## Targeted negative-mode metabolite panel in vehicle-treated human BT-474 breast cancer cells

BT-474 is a human breast carcinoma cell line that carries HER2 amplification and expresses the oestrogen receptor. Cells were grown in RPMI-1640 with dialyzed serum and given DMSO vehicle for 24 h. Metabolites were then extracted from washed cells with cold 80% methanol and measured with a targeted hydrophilic-interaction LC-MS/MS panel in negative ion mode.

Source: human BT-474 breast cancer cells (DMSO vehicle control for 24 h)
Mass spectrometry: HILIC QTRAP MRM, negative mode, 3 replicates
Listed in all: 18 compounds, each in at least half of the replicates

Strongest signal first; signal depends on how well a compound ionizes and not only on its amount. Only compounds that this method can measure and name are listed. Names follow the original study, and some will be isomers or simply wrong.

Glutamic acid
Citric acid
Malic acid
Aspartic acid
NAD+
Asparagine
Taurine
Alanine
myo-Inositol
2-Oxoglutaric acid
Fumaric acid
Succinic acid
NADH
Acetyl-CoA
Lactic acid
Citrulline
Malonyl-CoA
Oxaloacetic acid